**SSL4 (Protein STRICTOSIDINE SYNTHASE-LIKE 4) in Arabidopsis thaliana [Q9SD07]**

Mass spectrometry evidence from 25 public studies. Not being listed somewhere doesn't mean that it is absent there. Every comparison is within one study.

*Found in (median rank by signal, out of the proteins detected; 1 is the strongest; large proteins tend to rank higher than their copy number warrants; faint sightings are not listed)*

• rosette — #1300 of 4600 (2 studies, 1000 to 1600)
• leaf — #1200 of 2900 (4 studies, 1100 to 1500)
• shoot — #1700 of 5200 (4 studies, 1300 to 3200)
• dry seed — #1700 of 2800 (1 study)
• seedling — #2500 of 5000 (8 studies, middle half 1700 to 3000)
• seed — #3200 of 7800 (1 study)
• whole plant — #3200 of 5500 (4 studies, 1700 to 4400)

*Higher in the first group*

• whole seedlings of Arabidopsis thaliana Col-0 grown 3 days in the dark | 24 h white light vs 0 h (etiolated) | 4.5× (n=3)
• whole seedlings of Arabidopsis thaliana Col-0 grown 3 days in the dark | 48 h white light vs 0 h (etiolated) | 7.1× (n=3)
• whole seedlings of Arabidopsis thaliana Col-0 grown 3 days in the dark | 72 h white light vs 0 h (etiolated) | 7.3× (n=3)
• whole seedlings of Arabidopsis thaliana Col-0 grown 3 days in the dark | 96 h white light vs 0 h (etiolated) | 7.8× (n=3)
• 3-day-old Arabidopsis thaliana seedlings | bpg2-2 mutant vs wild type | 2.8× (n=3)
• 3-day-old Arabidopsis thaliana seedlings | heterozygous uS10c deletion vs wild type | 2.5× (n=3)

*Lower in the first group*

• seedlings of Arabidopsis thaliana Col-0 | gun1-101 clpc1 double mutant (20 days) vs wild type (11 days) | 1.9× (n=3)
• Arabidopsis thaliana Col-0 plants | nitrogen starvation vs control with nitrogen | 6.8× (n=4)
• Arabidopsis thaliana plants | nitrogen starvation vs control with nitrogen, in atg5 knockout | 4.4× (n=4)
• Arabidopsis thaliana plants | nitrogen starvation vs control with nitrogen, in atg7 knockout | 3.1× (n=4)
• Arabidopsis thaliana plants | nitrogen starvation vs control with nitrogen, in atg8 nine-gene mutant | 3.6× (n=4)

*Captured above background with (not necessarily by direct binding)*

• click-enriched newly synthesized proteins from Arabidopsis thaliana seedlings | AHA-labelled click enrichment vs no-AHA control | 2.2× (n=4)